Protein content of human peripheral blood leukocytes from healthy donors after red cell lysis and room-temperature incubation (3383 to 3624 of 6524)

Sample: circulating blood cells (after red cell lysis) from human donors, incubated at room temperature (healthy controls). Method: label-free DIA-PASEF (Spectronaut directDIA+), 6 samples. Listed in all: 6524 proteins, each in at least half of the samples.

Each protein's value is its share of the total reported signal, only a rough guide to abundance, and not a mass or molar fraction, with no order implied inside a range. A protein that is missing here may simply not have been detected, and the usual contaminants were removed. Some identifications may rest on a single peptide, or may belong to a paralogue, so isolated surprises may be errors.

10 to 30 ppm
gene	protein_id	name
ACOT11	Q8WXI4	Acyl-coenzyme A thioesterase 11
AHSG	P02765	Alpha-2-HS-glycoprotein
ALG8	A0A7P0T810	Alpha-1,3-glucosyltransferase
APLP2	Q06481	Amyloid beta precursor like protein 2
APOBEC3G	Q9HC16	DNA dC->dU-editing enzyme APOBEC-3G
APOC2	P02655	Apolipoprotein C-II
ARB2A	Q8WUF8	Cotranscriptional regulator ARB2A
ARFGAP2	Q8N6H7	ADP-ribosylation factor GTPase-activating protein 2
ARIH2	O95376	E3 ubiquitin-protein ligase ARIH2
ARL6IP6	Q8N6S5	ADP-ribosylation factor-like protein 6-interacting protein 6
ARMCX3	Q9UH62	Armadillo repeat-containing X-linked protein 3
ARMH3	Q5T2E6	Armadillo-like helical domain-containing protein 3
ATL1	Q8WXF7	Atlastin-1
ATL2	Q8NHH9	Atlastin-2
ATP6V0A2	Q9Y487	V-type proton ATPase 116 kDa subunit a 2
ATP6V1D	Q9Y5K8	V-type proton ATPase subunit D
AVL9	Q8NBF6	Late secretory pathway protein AVL9 homolog
B3GAT3	O94766	Galactosylgalactosylxylosylprotein 3-beta-glucuronosyltransferase 3
BABAM1	Q9NWV8	BRISC and BRCA1-A complex member 1
BANK1	Q8NDB2	B-cell scaffold protein with ankyrin repeats
BCKDHA	P12694	2-oxoisovalerate dehydrogenase subunit alpha, mitochondrial
BCL2L1	Q07817	Bcl-2-like protein 1
BCR	P11274	Breakpoint cluster region protein
BLOC1S2	Q6QNY1	Biogenesis of lysosome-related organelles complex 1 subunit 2
C4B	P0C0L5	Complement C4-B
CCDC198	Q9NVL8	Factor associated with metabolism and energy
CCNB3	Q8WWL7	G2/mitotic-specific cyclin-B3
CD33	P20138	Myeloid cell surface antigen CD33
CD38	P28907	ADP-ribosyl cyclase/cyclic ADP-ribose hydrolase 1
CD79A	P11912	B-cell antigen receptor complex-associated protein alpha chain
CDC40	O60508	Pre-mRNA-processing factor 17
CDKN2C	P42773	Cyclin-dependent kinase 4 inhibitor C
CEBPE	Q15744	CCAAT/enhancer-binding protein epsilon
CENPB	P07199	Major centromere autoantigen B
CHMP2B	Q9UQN3	Charged multivesicular body protein 2b
CISD1	Q9NZ45	CDGSH iron-sulfur domain-containing protein 1
CLPP	Q16740	ATP-dependent Clp protease proteolytic subunit, mitochondrial
CMPK2	Q5EBM0	UMP-CMP kinase 2, mitochondrial
COMMD9	Q9P000	COMM domain-containing protein 9
CPOX	P36551	Oxygen-dependent coproporphyrinogen-III oxidase, mitochondrial
CRELD2	Q6UXH1	Protein disulfide isomerase CRELD2
CRYL1	Q9Y2S2	Lambda-crystallin homolog
CSNK2A2	P19784	Casein kinase II subunit alpha'
CSTF3	Q12996	Cleavage stimulation factor subunit 3
CTR9	Q6PD62	RNA polymerase-associated protein CTR9 homolog
CXCL3	P19876	C-X-C motif chemokine 3
CYTIP	O60759	Cytohesin-interacting protein
DENND10	Q8TCE6	DENN domain-containing protein 10
DLG1	Q12959	Disks large homolog 1
DMAP1	Q9NPF5	DNA methyltransferase 1-associated protein 1
DMXL2	Q8TDJ6	DmX-like protein 2
DNAJC3	Q13217	DnaJ homolog subfamily C member 3
DNTTIP1	Q9H147	Deoxynucleotidyltransferase terminal-interacting protein 1
DUSP22	Q9NRW4	Dual specificity protein phosphatase 22
DYNC1LI2	O43237	Cytoplasmic dynein 1 light intermediate chain 2
EED	O75530	Polycomb protein EED
EEPD1	Q7L9B9	Endonuclease/exonuclease/phosphatase family domain-containing protein 1
EIF4EBP1	Q13541	Eukaryotic translation initiation factor 4E-binding protein 1
EIF4G3	A0A0U1RQK7	Eukaryotic translation initiation factor 4 gamma 3
EMB	Q6PCB8	Embigin
EMC7	Q9NPA0	Endoplasmic reticulum membrane protein complex subunit 7
EPDR1	Q9UM22	Mammalian ependymin-related protein 1
EXOSC6	Q5RKV6	Exosome complex component MTR3
EXOSC7	Q15024	Exosome complex component RRP42
EXOSC8	A0A8I5KVC8	Exosome complex component RRP43
FAHD1	Q6P587	Oxaloacetate tautomerase FAHD1, mitochondrial
FAM136A	Q96C01	Protein FAM136A
FAM162A	Q96A26	Protein FAM162A
FAM3C	Q92520	Protein FAM3C
FBXO22	Q8NEZ5	F-box only protein 22
FECH	P22830	Ferrochelatase, mitochondrial
FN3KRP	Q9HA64	Ketosamine-3-kinase
FTO	Q9C0B1	Alpha-ketoglutarate-dependent dioxygenase FTO
GATAD2B	Q8WXI9	Transcriptional repressor p66-beta
GDAP1	A0A6Q8PEX8	Ganglioside induced differentiation associated protein 1
GFOD1	Q9NXC2	Glucose-fructose oxidoreductase domain-containing protein 1
GFOD2	Q3B7J2	Glucose-fructose oxidoreductase domain-containing protein 2
GNL1	P36915	Guanine nucleotide-binding protein-like 1
GNPAT	O15228	Dihydroxyacetone phosphate acyltransferase
GOLM2	Q6P4E1	Protein GOLM2
GOLPH3	Q9H4A6	Golgi phosphoprotein 3
GPAA1	A0A994J3S1	GPI-anchor transamidase component GPAA1
GPALPP1	Q8IXQ4	GPALPP motifs-containing protein 1
GPR82	Q96P67	Probable G-protein coupled receptor 82
GSKIP	Q9P0R6	GSK3B-interacting protein
GSTM1	P09488	Glutathione S-transferase Mu 1
GSTT1	P30711	Glutathione S-transferase theta-1
HDHD3	Q9BSH5	Haloacid dehalogenase-like hydrolase domain-containing protein 3
HINT1	P49773	Adenosine 5'-monophosphoramidase HINT1
HINT3	Q9NQE9	Adenosine 5'-monophosphoramidase HINT3
IGHV1-69D/IGHV1-3/IGHV1-69/…	A0A0B4J2H0	Immunoglobulin heavy variable 1-69D
IK	Q13123	Protein Red
INPP5A	Q14642	Inositol polyphosphate-5-phosphatase A
IRAK3	Q9Y616	Interleukin-1 receptor-associated kinase 3
IRF9	A0A8V8TMJ8	Interferon regulatory factor 9
ISOC2	Q96AB3	Isochorismatase domain-containing protein 2
ITPA	Q9BY32	Inosine triphosphate pyrophosphatase
KCNAB1	Q14722	Voltage-gated potassium channel subunit beta-1
KIAA0930	Q6ICG6	Uncharacterized protein KIAA0930
KIAA2013	Q8IYS2	Uncharacterized protein KIAA2013
L2HGDH	Q9H9P8	L-2-hydroxyglutarate dehydrogenase, mitochondrial
LANCL2	Q9NS86	LanC-like protein 2
LPGAT1	Q92604	Acyl-CoA:lysophosphatidylglycerol acyltransferase 1
LSM14A	Q8ND56	Protein LSM14 homolog A
MAN2A1	Q16706	Alpha-mannosidase 2
MAN2C1	Q9NTJ4	Alpha-mannosidase 2C1
MAP4K1	Q92918	Mitogen-activated protein kinase kinase kinase kinase 1
MAP4K4	A0A0D9SEY1	non-specific serine/threonine protein kinase
MAP7D1	Q3KQU3	MAP7 domain-containing protein 1
MBD2	Q9UBB5	Methyl-CpG-binding domain protein 2
MBOAT2	Q6ZWT7	Membrane-bound glycerophospholipid O-acyltransferase 2
MCEE	Q96PE7	Methylmalonyl-CoA epimerase, mitochondrial
MED15	Q96RN5	Mediator of RNA polymerase II transcription subunit 15
MEN1	O00255	Menin
MFN2	O95140	Mitofusin-2
MMAB	Q96EY8	Corrinoid adenosyltransferase MMAB
MORC3	Q14149	MORC family CW-type zinc finger protein 3
MPC2	O95563	Mitochondrial pyruvate carrier 2
MRPL18	Q9H0U6	Large ribosomal subunit protein uL18m
MRPL58	Q14197	Large ribosomal subunit protein mL62
MRTFA	Q969V6	Myocardin-related transcription factor A
MS4A1	P11836	B-lymphocyte antigen CD20
MSRA	Q9UJ68	Mitochondrial peptide methionine sulfoxide reductase
MSRB2	Q9Y3D2	Methionine-R-sulfoxide reductase B2, mitochondrial
MTARC1	Q5VT66	Mitochondrial amidoxime-reducing component 1
MTMR9	Q96QG7	Myotubularin-related protein 9
MYBBP1A	Q9BQG0	Myb-binding protein 1A
NAGLU	P54802	Alpha-N-acetylglucosaminidase
NARS2	Q96I59	Asparaginyl-tRNA synthetase
NBN	O60934	Nibrin
NDE1	Q9NXR1	Nuclear distribution protein nudE homolog 1
NFAM1	Q8NET5	NFAT activation molecule 1
NFE2	Q16621	Transcription factor NF-E2 45 kDa subunit
NGLY1	Q96IV0	Peptide-N(4)-(N-acetyl-beta-glucosaminyl)asparagine amidase
NIBAN2	Q96TA1	Protein Niban 2
NKIRAS2	Q9NYR9	NF-kappa-B inhibitor-interacting Ras-like protein 2
NPEPL1	Q8NDH3	Probable aminopeptidase NPEPL1
NUDCD2	Q8WVJ2	NudC domain-containing protein 2
NUP35	Q8NFH5	Nucleoporin NUP35
NUP58	Q9BVL2	Nucleoporin p58/p45
OARD1	Q9Y530	ADP-ribose glycohydrolase OARD1
ORC5	O43913	Origin recognition complex subunit 5
OTULIN	Q96BN8	Ubiquitin thioesterase otulin
P2RY8	Q86VZ1	S-geranylgeranyl-glutathione receptor P2RY8
PANK4	Q9NVE7	4'-phosphopantetheine phosphatase
PAPOLA	P51003	Poly(A) polymerase alpha
PDE3A	Q14432	cGMP-inhibited 3',5'-cyclic phosphodiesterase 3A
PDK1	Q15118	[Pyruvate dehydrogenase (acetyl-transferring)] kinase isozyme 1, mitochondrial
PES1	O00541	Pescadillo homolog
PGAM5	Q96HS1	Serine/threonine-protein phosphatase PGAM5, mitochondrial
PIGU	Q9H490	GPI-anchor transamidase component PIGU
PLCL2	Q9UPR0	Inactive phospholipase C-like protein 2
PLEKHG3	A1L390	Pleckstrin homology domain-containing family G member 3
PNPO	Q9NVS9	Pyridoxine-5'-phosphate oxidase
POLR2D	O15514	DNA-directed RNA polymerase II subunit RPB4
POLR2G	P62487	DNA-directed RNA polymerase II subunit RPB7
POLR2J/POLR2J3	P52435	DNA-directed RNA polymerase II subunit RPB11-a
PPIL3	Q9H2H8	Peptidyl-prolyl cis-trans isomerase-like 3
PPP6R2	O75170	Serine/threonine-protein phosphatase 6 regulatory subunit 2
PRKACA	P17612	cAMP-dependent protein kinase catalytic subunit alpha
PRKRA	O75569	Interferon-inducible double-stranded RNA-dependent protein kinase activator A
PRP4K	Q13523	Serine/threonine-protein kinase PRP4 homolog
PRRC2A	P48634	Protein PRRC2A
PRUNE2	Q8WUY3	Protein prune homolog 2
PTAFR	P25105	Platelet-activating factor receptor
PTK2	Q05397	Focal adhesion kinase 1
PTPRCAP	Q14761	Protein tyrosine phosphatase receptor type C-associated protein
PXK	Q7Z7A4	PX domain-containing protein kinase-like protein
QPCTL	Q9NXS2	Glutaminyl-peptide cyclotransferase-like protein
RABGEF1	Q9UJ41	Rab5 GDP/GTP exchange factor
RAMAC	Q9BTL3	RNA guanine-N7 methyltransferase activating subunit
RANBP9	Q96S59	Ran-binding protein 9
RBBP5	Q15291	Retinoblastoma-binding protein 5
RBM26	Q5T8P6	RNA-binding protein 26
REL	Q04864	Proto-oncogene c-Rel
RFC4	P35249	Replication factor C subunit 4
RFC5	P40937	Replication factor C subunit 5
RHOC	P08134	Rho-related GTP-binding protein RhoC
RINL	Q6ZS11	Ras and Rab interactor-like protein
RPE	Q96AT9	Ribulose-phosphate 3-epimerase
RPS6KA2	F2Z2J1	Ribosomal protein S6 kinase
RPS6KA4	O75676	Ribosomal protein S6 kinase alpha-4
RPTOR	Q8N122	Regulatory-associated protein of mTOR
RUSF1	Q96GQ5	RUS family member 1
RXRA	P19793	Retinoic acid receptor RXR-alpha
SAMD9L	Q8IVG5	Sterile alpha motif domain-containing protein 9-like
SDHC	Q99643	Succinate dehydrogenase cytochrome b560 subunit, mitochondrial
SELENOT	P62341	Thioredoxin reductase-like selenoprotein T
SEMA4D	Q92854	Semaphorin-4D
SEMA7A	O75326	Semaphorin-7A
SETD3	Q86TU7	Actin-histidine N-methyltransferase
SIGLEC7	Q9Y286	Sialic acid-binding Ig-like lectin 7
SKIC2	Q15477	Superkiller complex protein 2
SMAP	O00193	Small acidic protein
SMARCA4	P51532	SWI/SNF-related matrix-associated actin-dependent regulator of chromatin subfamily A member 4
SMARCB1	Q12824	SWI/SNF-related matrix-associated actin-dependent regulator of chromatin subfamily B member 1
SNRNP27	Q8WVK2	U4/U6.U5 small nuclear ribonucleoprotein 27 kDa protein
SSU72	Q9NP77	RNA polymerase II subunit A C-terminal domain phosphatase SSU72
STAG1	Q8WVM7	Cohesin subunit SA-1
STRN4	Q9NRL3	Striatin-4
STX10	O60499	Syntaxin-10
SUPT4H1	P63272	Transcription elongation factor SPT4
TBC1D17	Q9HA65	TBC1 domain family member 17
TBC1D2	Q9BYX2	TBC1 domain family member 2A
TBC1D23	Q9NUY8	TBC1 domain family member 23
TC2N	Q8N9U0	Tandem C2 domains nuclear protein
THEM6	Q8WUY1	Protein THEM6
THOC1	Q96FV9	THO complex subunit 1
THOC6	Q86W42	THO complex subunit 6
TLE4	Q04727	Transducin-like enhancer protein 4
TM6SF1	Q9BZW5	Transmembrane 6 superfamily member 1
TMA16	Q96EY4	Translation machinery-associated protein 16
TMCC3	Q9ULS5	Transmembrane and coiled-coil domain protein 3
TMEM123	Q8N131	Porimin
TMUB2	Q71RG4	Transmembrane and ubiquitin-like domain-containing protein 2
TOMM70	O94826	Mitochondrial import receptor subunit TOM70
TRAC	P01848	T cell receptor alpha chain constant
TRIM22	Q8IYM9	E3 ubiquitin-protein ligase TRIM22
TRIP12	A0A6Q8PGG9	E3 ubiquitin-protein ligase
TSPAN2	O60636	Tetraspanin-2
TSPAN9	O75954	Tetraspanin-9
TTC7B	Q86TV6	Tetratricopeptide repeat protein 7B
TUBA1C	Q9BQE3	Tubulin alpha-1C chain
TUBAL3	A6NHL2	Tubulin alpha chain-like 3
UBE4B	O95155	Ubiquitin conjugation factor E4 B
UBL5	Q9BZL1	Ubiquitin-like protein 5
USB1	Q9BQ65	U6 snRNA phosphodiesterase 1
USF2	Q15853	Upstream stimulatory factor 2
USP4	Q13107	Ubiquitin carboxyl-terminal hydrolase 4
VAC14	Q08AM6	Protein VAC14 homolog
VPS13A	Q96RL7	Intermembrane lipid transfer protein VPS13A
VPS18	Q9P253	Vacuolar protein sorting-associated protein 18 homolog
VPS37C	A5D8V6	Vacuolar protein sorting-associated protein 37C
VSTM1	Q6UX27	V-set and transmembrane domain-containing protein 1
YTHDF3	Q7Z739	YTH domain-containing family protein 3
ZBTB8OS	Q8IWT0	Protein archease
ZC3H4	Q9UPT8	Zinc finger CCCH domain-containing protein 4
ZHX2	Q9Y6X8	Zinc fingers and homeoboxes protein 2
ZMPSTE24	O75844	CAAX prenyl protease 1 homolog
ZNF148	Q9UQR1	Zinc finger protein 148
ZNF524	Q96C55	Zinc finger protein 524
ZNF787	Q6DD87	Zinc finger protein 787